Title: Homo sapiens KCNJ16 (Inward rectifier potassium channel 16)

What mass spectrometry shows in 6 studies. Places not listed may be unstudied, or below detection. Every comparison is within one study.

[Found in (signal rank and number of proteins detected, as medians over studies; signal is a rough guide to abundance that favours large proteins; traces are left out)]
- kidney  #2900 of 6400 (1 study)
- proximal tubular epithelial cells  #3100 of 6400 (1 study)
- kidney tubulointerstitium  #3900 of 6800 (1 study)
- kidney tubular epithelial cells  #5800 of 9200 (1 study)

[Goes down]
- human NCI-H1944 lung adenocarcinoma cells; IFN-γ (48 h) vs no IFN-γ, both with negative control siRNA: 1.4x (n=3)

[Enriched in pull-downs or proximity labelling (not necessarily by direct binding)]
- BirA*-FLAG bait BioID streptavidin pull-downs from human Flp-In T-REx 293 cells; Kir2.1 wild-type BioID vs transmembrane control BioID: quantified only in Kir2.1 WT (n=3)